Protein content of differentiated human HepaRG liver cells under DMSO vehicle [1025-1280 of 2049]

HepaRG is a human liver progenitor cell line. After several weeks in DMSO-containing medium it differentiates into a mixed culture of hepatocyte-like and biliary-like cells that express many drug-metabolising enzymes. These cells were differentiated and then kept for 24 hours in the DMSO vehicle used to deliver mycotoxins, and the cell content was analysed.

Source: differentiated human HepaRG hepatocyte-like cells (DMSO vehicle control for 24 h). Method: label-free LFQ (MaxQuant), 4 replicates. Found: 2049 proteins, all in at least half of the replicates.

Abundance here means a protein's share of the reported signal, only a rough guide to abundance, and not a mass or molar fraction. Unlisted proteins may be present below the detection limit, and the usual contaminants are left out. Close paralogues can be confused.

symbol,accession,description,abundance (%),found_in
TXNL1,O43396,Thioredoxin-like protein 1,0.015,4/4
CPPED1,Q9BRF8,Serine/threonine-protein phosphatase CPPED1,0.015,4/4
NAPRT,Q6XQN6,Nicotinate phosphoribosyltransferase,0.015,4/4
CHMP2A,O43633,Charged multivesicular body protein 2a,0.015,4/4
NPEPPS,P55786,Puromycin-sensitive aminopeptidase,0.015,4/4
NDRG1,Q92597,Protein NDRG1,0.015,4/4
CPT1A,P50416,"Carnitine O-palmitoyltransferase 1, liver isoform",0.015,4/4
RUVBL1,Q9Y265,RuvB-like 1,0.015,4/4
RAB1B,Q9H0U4,Ras-related protein Rab-1B,0.015,4/4
S100A9,P06702,Protein S100-A9,0.015,4/4
RDH11,Q8TC12,Retinol dehydrogenase 11,0.015,4/4
SEC61A1,P61619,Protein transport protein Sec61 subunit alpha isoform 1,0.015,4/4
CNPY2,Q9Y2B0,Protein canopy homolog 2,0.015,4/4
CYB5B,O43169,Cytochrome b5 type B,0.015,4/4
EIF3H,O15372,Eukaryotic translation initiation factor 3 subunit H,0.015,4/4
CAND1,Q86VP6,Cullin-associated NEDD8-dissociated protein 1,0.015,4/4
EIF4G1,Q04637,Eukaryotic translation initiation factor 4 gamma 1,0.015,4/4
RAB18,Q9NP72,Ras-related protein Rab-18,0.015,4/4
NDRG2,Q9UN36,Protein NDRG2,0.015,4/4
LMNA,P02545,Prelamin-A/C,0.015,4/4
ACAD11,Q709F0,Acyl-CoA dehydrogenase family member 11,0.015,4/4
APOL2,Q9BQE5,Apolipoprotein L2,0.015,4/4
TSN,Q15631,Translin,0.015,4/4
ARG1,P05089,Arginase-1,0.015,4/4
ACSM3,Q53FZ2,"Acyl-coenzyme A synthetase ACSM3, mitochondrial",0.015,4/4
FBXO2,Q9UK22,F-box only protein 2,0.015,4/4
YBX1/YBX3,P67809,Y-box-binding protein 1,0.015,4/4
HDHD3,Q9BSH5,Haloacid dehalogenase-like hydrolase domain-containing protein 3,0.015,4/4
PTGR2,Q8N8N7,Prostaglandin reductase 2,0.015,4/4
MESD,Q14696,LRP chaperone MESD,0.015,4/4
MLEC,Q14165,Malectin,0.015,4/4
PSMB6,P28072,Proteasome subunit beta type-6,0.015,4/4
GART,P22102,Trifunctional purine biosynthetic protein adenosine-3,0.015,4/4
U2AF2,P26368,Splicing factor U2AF 65 kDa subunit,0.015,3/4
PDCD5,O14737,Programmed cell death protein 5,0.015,4/4
TNPO1,Q92973,Transportin-1,0.015,4/4
NUDT21,O43809,Cleavage and polyadenylation specificity factor subunit 5,0.015,4/4
NAPA,P54920,Alpha-soluble NSF attachment protein,0.015,4/4
MT-CO1,P00395,Cytochrome c oxidase subunit 1,0.015,4/4
TOMM22,Q9NS69,Mitochondrial import receptor subunit TOM22 homolog,0.015,4/4
ATL3,Q6DD88,Atlastin-3,0.015,4/4
ARF4,P18085,ADP-ribosylation factor 4,0.015,4/4
CTSL,P07711,Procathepsin L,0.015,4/4
SRXN1,Q9BYN0,Sulfiredoxin-1,0.015,4/4
SNRPE,P62304,Small nuclear ribonucleoprotein E,0.015,4/4
EPS8L2,Q9H6S3,Epidermal growth factor receptor kinase substrate 8-like protein 2,0.015,4/4
AHSA1,O95433,Activator of 90 kDa heat shock protein ATPase homolog 1,0.015,4/4
SRPRA,P08240,Signal recognition particle receptor subunit alpha,0.014,4/4
DNAJB11,Q9UBS4,DnaJ homolog subfamily B member 11,0.014,4/4
NSF,P46459,Vesicle-fusing ATPase,0.014,4/4
MCTS1,Q9ULC4,Malignant T-cell-amplified sequence 1,0.014,4/4
DYNLRB1,Q9NP97,Dynein light chain roadblock-type 1,0.014,4/4
GCN1,Q92616,Stalled ribosome sensor GCN1,0.014,4/4
DCTN2,Q13561,Dynactin subunit 2,0.014,4/4
KHDRBS1,Q07666,"KH domain-containing, RNA-binding, signal transduction-associated protein 1",0.014,4/4
PECR,Q9BY49,Peroxisomal trans-2-enoyl-CoA reductase,0.014,4/4
STARD10,Q9Y365,START domain-containing protein 10,0.014,4/4
ARL3,P36405,ADP-ribosylation factor-like protein 3,0.014,4/4
NDUFB3,O43676,NADH dehydrogenase [ubiquinone] 1 beta subcomplex subunit 3,0.014,3/4
MAP2,P11137,Microtubule-associated protein 2,0.014,4/4
NUCB2,P80303,Nucleobindin-2,0.014,4/4
CZIB,Q9NWV4,CXXC motif containing zinc binding protein,0.014,4/4
DARS1,P14868,"Aspartate--tRNA ligase, cytoplasmic",0.014,4/4
RUVBL2,Q9Y230,RuvB-like 2,0.014,4/4
PREP,P48147,Prolyl endopeptidase,0.014,4/4
H3C1/H3-4,P68431,Histone H3.1,0.014,4/4
H4C1,P62805,Histone H4,0.014,4/4
ACSF2,Q96CM8,"Medium-chain acyl-CoA ligase ACSF2, mitochondrial",0.014,4/4
PSMD14,O00487,26S proteasome non-ATPase regulatory subunit 14,0.014,4/4
PITPNB,P48739,Phosphatidylinositol transfer protein beta isoform,0.014,4/4
IAH1,Q2TAA2,Isoamyl acetate-hydrolyzing esterase 1 homolog,0.014,4/4
PITRM1,Q5JRX3,"Presequence protease, mitochondrial",0.014,4/4
USO1,O60763,General vesicular transport factor p115,0.014,4/4
PLPBP,O94903,Pyridoxal phosphate homeostasis protein,0.014,4/4
VAMP3/VAMP2,Q15836,Vesicle-associated membrane protein 3,0.014,4/4
BCKDK,O14874,Branched-chain alpha-ketoacid dehydrogenase kinase,0.014,4/4
GLRX5,Q86SX6,"Glutaredoxin-related protein 5, mitochondrial",0.014,4/4
GNS,P15586,N-acetylglucosamine-6-sulfatase,0.014,4/4
ARPC2,O15144,Actin-related protein 2/3 complex subunit 2,0.014,4/4
RRAS2,P62070,Ras-related protein R-Ras2,0.014,4/4
IARS1,P41252,"Isoleucine--tRNA ligase, cytoplasmic",0.014,4/4
TAF15,Q92804,TATA-binding protein-associated factor 2N,0.014,3/4
PNP,P00491,Purine nucleoside phosphorylase,0.014,4/4
GALM,Q96C23,Galactose mutarotase,0.014,4/4
HSD17B8,Q92506,(3R)-3-hydroxyacyl-CoA dehydrogenase,0.014,4/4
AP2A1,O95782,AP-2 complex subunit alpha-1,0.014,4/4
APOOL,Q6UXV4,MICOS complex subunit MIC27,0.014,4/4
SNRPD1,P62314,Small nuclear ribonucleoprotein Sm D1,0.014,4/4
ILF3,Q12906,Interleukin enhancer-binding factor 3,0.014,4/4
ACOT9,Q9Y305,"Acyl-coenzyme A thioesterase 9, mitochondrial",0.014,4/4
PHYH,O14832,"Phytanoyl-CoA dioxygenase, peroxisomal",0.014,4/4
GUK1,Q16774,Guanylate kinase,0.014,4/4
MRPL46,Q9H2W6,Large ribosomal subunit protein mL46,0.014,4/4
PTPN11,Q06124,Tyrosine-protein phosphatase non-receptor type 11,0.014,4/4
MYO1B,O43795,Unconventional myosin-Ib,0.014,4/4
NAP1L4,Q99733,Nucleosome assembly protein 1-like 4,0.014,4/4
APOA1,P02647,Apolipoprotein A-I,0.014,4/4
HKDC1,Q2TB90,Hexokinase HKDC1,0.013,4/4
FGG,P02679,Fibrinogen gamma chain,0.013,4/4
UBE2M,P61081,NEDD8-conjugating enzyme Ubc12,0.013,4/4
ADH1C,P00326,Alcohol dehydrogenase 1C,0.013,4/4
MVP,Q14764,Major vault protein,0.013,4/4
MOGS,Q13724,Mannosyl-oligosaccharide glucosidase,0.013,4/4
AGK,Q53H12,"Acylglycerol kinase, mitochondrial",0.013,4/4
CDV3,Q9UKY7,Protein CDV3 homolog,0.013,4/4
GGCT,O75223,Gamma-glutamylcyclotransferase,0.013,4/4
MAT2A,P31153,S-adenosylmethionine synthase isoform type-2,0.013,4/4
AP2M1,Q96CW1,AP-2 complex subunit mu,0.013,4/4
ASPM,Q8IZT6,Abnormal spindle-like microcephaly-associated protein,0.013,2/4
PACSIN2,Q9UNF0,Protein kinase C and casein kinase substrate in neurons protein 2,0.013,4/4
PPL,O60437,Periplakin,0.013,4/4
LANCL1,O43813,Glutathione S-transferase LANCL1,0.013,4/4
NQO2,P16083,Ribosyldihydronicotinamide dehydrogenase [quinone],0.013,4/4
LAMTOR5,O43504,Ragulator complex protein LAMTOR5,0.013,3/4
TOMM40,O96008,Mitochondrial import receptor subunit TOM40 homolog,0.013,4/4
DDX3X/DDX3Y,O00571,ATP-dependent RNA helicase DDX3X,0.013,4/4
PFN2,P35080,Profilin-2,0.013,4/4
AIMP2,Q13155,Aminoacyl tRNA synthase complex-interacting multifunctional protein 2,0.013,4/4
LPP,Q93052,Lipoma-preferred partner,0.013,4/4
VAPB,O95292,Vesicle-associated membrane protein-associated protein B/C,0.013,4/4
BCL2L13,Q9BXK5,Bcl-2-like protein 13,0.013,4/4
EIF3K,Q9UBQ5,Eukaryotic translation initiation factor 3 subunit K,0.013,4/4
COX17,Q14061,Cytochrome c oxidase copper chaperone,0.013,4/4
MAIP1,Q8WWC4,"m-AAA protease-interacting protein 1, mitochondrial",0.013,3/4
MLYCD,O95822,"Malonyl-CoA decarboxylase, mitochondrial",0.013,4/4
ZRANB2,O95218,Zinc finger Ran-binding domain-containing protein 2,0.013,4/4
DYNC1I2,Q13409,Cytoplasmic dynein 1 intermediate chain 2,0.013,4/4
PSAT1,Q9Y617,Phosphoserine aminotransferase,0.013,4/4
POLDIP2,Q9Y2S7,Polymerase delta-interacting protein 2,0.013,4/4
PRKAR1A,P10644,cAMP-dependent protein kinase type I-alpha regulatory subunit,0.013,4/4
PRKACA,P17612,cAMP-dependent protein kinase catalytic subunit alpha,0.013,4/4
CBS,P35520,Cystathionine beta-synthase,0.013,4/4
TSTD1,Q8NFU3,Thiosulfate:glutathione sulfurtransferase,0.013,4/4
UQCC2,Q9BRT2,Ubiquinol-cytochrome c reductase complex assembly factor 2,0.013,3/4
ERLIN2,O94905,Erlin-2,0.013,4/4
STK25,O00506,Serine/threonine-protein kinase 25,0.013,3/4
PSMB7,Q99436,Proteasome subunit beta type-7,0.013,4/4
PMPCA,Q10713,Mitochondrial-processing peptidase subunit alpha,0.013,4/4
UBE2V2,Q15819,Ubiquitin-conjugating enzyme E2 variant 2,0.013,4/4
CALD1,Q05682,Caldesmon,0.013,4/4
CAMK2D/CAMK2B,Q13557,Calcium/calmodulin-dependent protein kinase type II subunit delta,0.013,4/4
HNRNPAB,Q99729,Heterogeneous nuclear ribonucleoprotein A/B,0.013,4/4
PSMD3,O43242,26S proteasome non-ATPase regulatory subunit 3,0.013,4/4
HDDC3,Q8N4P3,"Guanosine-3',5'-bis(diphosphate) 3'-pyrophosphohydrolase MESH1",0.013,4/4
GSN,P06396,Gelsolin,0.013,4/4
AGMAT,Q9BSE5,"Guanidino acid hydrolase, mitochondrial",0.013,4/4
DDC,P20711,Aromatic-L-amino-acid decarboxylase,0.013,4/4
SNRPF,P62306,Small nuclear ribonucleoprotein F,0.013,4/4
NRAS/KRAS/HRAS,P01111,GTPase NRas,0.013,4/4
USP14,P54578,Ubiquitin carboxyl-terminal hydrolase 14,0.013,4/4
CAST,P20810,Calpastatin,0.013,4/4
LIN7C,Q9NUP9,Protein lin-7 homolog C,0.013,4/4
SKIC8,Q9GZS3,Superkiller complex protein 8,0.013,4/4
PPT1,P50897,Palmitoyl-protein thioesterase 1,0.013,4/4
SMIM20,Q8N5G0,Small integral membrane protein 20,0.013,4/4
TTC38,Q5R3I4,Tetratricopeptide repeat protein 38,0.013,4/4
FUCA1,P04066,Tissue alpha-L-fucosidase,0.013,4/4
CDA,P32320,Cytidine deaminase,0.013,4/4
SNX6,Q9UNH7,Sorting nexin-6,0.013,4/4
YKT6,O15498,Synaptobrevin homolog YKT6,0.013,3/4
DECR2,Q9NUI1,"Peroxisomal 2,4-dienoyl-CoA reductase [(3E)-enoyl-CoA-producing]",0.013,4/4
GMPR2,Q9P2T1,GMP reductase 2,0.013,4/4
MRPS25,P82663,Small ribosomal subunit protein mS25,0.013,4/4
MRPS22,P82650,Small ribosomal subunit protein mS22,0.013,4/4
CYP2C8,P10632,Cytochrome P450 2C8,0.013,4/4
CTNNB1,P35222,Catenin beta-1,0.013,4/4
TAPBP,O15533,Tapasin,0.013,4/4
SLC25A18,Q9H1K4,Mitochondrial glutamate carrier 2,0.012,4/4
MFGE8,Q08431,Lactadherin,0.012,4/4
NFS1,Q9Y697,Cysteine desulfurase,0.012,4/4
NUDT9,Q9BW91,"ADP-ribose pyrophosphatase, mitochondrial",0.012,4/4
PCYT2,Q99447,Ethanolamine-phosphate cytidylyltransferase,0.012,4/4
TES,Q9UGI8,Testin,0.012,4/4
HDHD2,Q9H0R4,Haloacid dehalogenase-like hydrolase domain-containing protein 2,0.012,4/4
TWF1,Q12792,Twinfilin-1,0.012,3/4
DAZAP1,Q96EP5,DAZ-associated protein 1,0.012,4/4
FKBP4,Q02790,Peptidyl-prolyl cis-trans isomerase FKBP4,0.012,4/4
TSFM,P43897,"Elongation factor Ts, mitochondrial",0.012,4/4
TRMT10C,Q7L0Y3,tRNA methyltransferase 10 homolog C,0.012,4/4
EIF3F,O00303,Eukaryotic translation initiation factor 3 subunit F,0.012,4/4
AUH,Q13825,"Methylglutaconyl-CoA hydratase, mitochondrial",0.012,4/4
LARS1,Q9P2J5,"Leucine--tRNA ligase, cytoplasmic",0.012,4/4
PARP1,P09874,Poly [ADP-ribose] polymerase 1,0.012,4/4
ILK,Q13418,Scaffold protein ILK,0.012,4/4
GLDC,P23378,"Glycine dehydrogenase (decarboxylating), mitochondrial",0.012,4/4
ABCE1,P61221,ATP-binding cassette sub-family E member 1,0.012,4/4
TRIM25,Q14258,E3 ubiquitin/ISG15 ligase TRIM25,0.012,4/4
LGALS1,P09382,Galectin-1,0.012,4/4
XPO1,O14980,Exportin-1,0.012,4/4
SNX3,O60493,Sorting nexin-3,0.012,4/4
SNU13,P55769,NHP2-like protein 1,0.012,4/4
AP1B1,Q10567,AP-1 complex subunit beta-1,0.012,4/4
SEC24C,P53992,Protein transport protein Sec24C,0.012,4/4
SEC61B,P60468,Protein transport protein Sec61 subunit beta,0.012,3/4
SPTBN1,Q01082,"Spectrin beta chain, non-erythrocytic 1",0.012,4/4
ATP6V1G1,O75348,V-type proton ATPase subunit G 1,0.012,4/4
ILF2,Q12905,Interleukin enhancer-binding factor 2,0.012,4/4
COX20,Q5RI15,"Cytochrome c oxidase assembly protein COX20, mitochondrial",0.012,4/4
SLC27A2,O14975,Long-chain fatty acid transport protein 2,0.012,4/4
TIMM8B,Q9Y5J9,Mitochondrial import inner membrane translocase subunit Tim8 B,0.012,4/4
CTNNA1,P35221,Catenin alpha-1,0.012,4/4
CRIP2,P52943,Cysteine-rich protein 2,0.012,4/4
EIF3G,O75821,Eukaryotic translation initiation factor 3 subunit G,0.012,4/4
SAR1B,Q9Y6B6,Small COPII coat GTPase SAR1B,0.012,4/4
TARDBP,Q13148,TAR DNA-binding protein 43,0.012,4/4
S100A8,P05109,Protein S100-A8,0.012,4/4
VPS26A,O75436,Vacuolar protein sorting-associated protein 26A,0.012,4/4
SPTAN1,Q13813,"Spectrin alpha chain, non-erythrocytic 1",0.012,4/4
MBNL1,Q9NR56,Muscleblind-like protein 1,0.012,4/4
MTDH,Q86UE4,Protein LYRIC,0.012,4/4
PLCXD3,Q63HM9,PI-PLC X domain-containing protein 3,0.012,3/4
UBE2K,P61086,Ubiquitin-conjugating enzyme E2 K,0.012,4/4
RMDN1,Q96DB5,Regulator of microtubule dynamics protein 1,0.012,4/4
ENOPH1,Q9UHY7,Enolase-phosphatase E1,0.012,4/4
NSDHL,Q15738,"Sterol-4-alpha-carboxylate 3-dehydrogenase, decarboxylating",0.012,4/4
SRSF7,Q16629,Serine/arginine-rich splicing factor 7,0.012,4/4
CTNND1,O60716,Catenin delta-1,0.012,4/4
SDSL,Q96GA7,Serine dehydratase-like,0.012,4/4
SEL1L,Q9UBV2,Protein sel-1 homolog 1,0.012,4/4
NME3,Q13232,Nucleoside diphosphate kinase 3,0.012,4/4
AGL,P35573,Glycogen debranching enzyme,0.012,4/4
CPQ,Q9Y646,Carboxypeptidase Q,0.012,4/4
HMGB2,P26583,High mobility group protein B2,0.012,4/4
PUF60,Q9UHX1,Poly(U)-binding-splicing factor PUF60,0.012,4/4
TARS1,P26639,"Threonine--tRNA ligase 1, cytoplasmic",0.012,4/4
CSNK2B,P67870,Casein kinase II subunit beta,0.012,4/4
EIF3B,P55884,Eukaryotic translation initiation factor 3 subunit B,0.012,4/4
PSMD5,Q16401,26S proteasome non-ATPase regulatory subunit 5,0.012,4/4
PDHX,O00330,"Pyruvate dehydrogenase protein X component, mitochondrial",0.012,4/4
LSM2,Q9Y333,U6 snRNA-associated Sm-like protein LSm2,0.012,4/4
CCS,O14618,Copper chaperone for superoxide dismutase,0.012,4/4
TFG,Q92734,Protein TFG,0.012,4/4
DTYMK,P23919,Thymidylate kinase,0.012,4/4
EIF2S2,P20042,Eukaryotic translation initiation factor 2 subunit 2,0.011,4/4
CRK,P46108,Adapter molecule crk,0.011,4/4
PRODH,O43272,"Proline dehydrogenase 1, mitochondrial",0.011,4/4
HNRNPH2,P55795,Heterogeneous nuclear ribonucleoprotein H2,0.011,4/4
ITGA1,P56199,Integrin alpha-1,0.011,4/4
CORO1B,Q9BR76,Coronin-1B,0.011,4/4
GNG12,Q9UBI6,Guanine nucleotide-binding protein G(I)/G(S)/G(O) subunit gamma-12,0.011,4/4
SH3BGRL,O75368,Adapter SH3BGRL,0.011,4/4
OPA1,O60313,"Dynamin-like GTPase OPA1, mitochondrial",0.011,4/4
GYS1,P13807,"Glycogen [starch] synthase, muscle",0.011,4/4
EIF3L,Q9Y262,Eukaryotic translation initiation factor 3 subunit L,0.011,4/4
PDIA5,Q14554,Protein disulfide-isomerase A5,0.011,4/4
SLC37A4,O43826,Glucose-6-phosphate exchanger SLC37A4,0.011,4/4
FAM98B,Q52LJ0,Protein FAM98B,0.011,4/4
NOL3,O60936,Nucleolar protein 3,0.011,4/4
ACSL3,O95573,Fatty acid CoA ligase Acsl3,0.011,4/4
RAB21,Q9UL25,Ras-related protein Rab-21,0.011,4/4
ARHGAP1,Q07960,Rho GTPase-activating protein 1,0.011,4/4
ATP6V1B2,P21281,"V-type proton ATPase subunit B, brain isoform",0.011,4/4
TIMM44,O43615,Mitochondrial import inner membrane translocase subunit TIM44,0.011,4/4
IST1,P53990,IST1 homolog,0.011,4/4
HIGD2A,Q9BW72,"HIG1 domain family member 2A, mitochondrial",0.011,4/4
SPRYD4,Q8WW59,SPRY domain-containing protein 4,0.011,4/4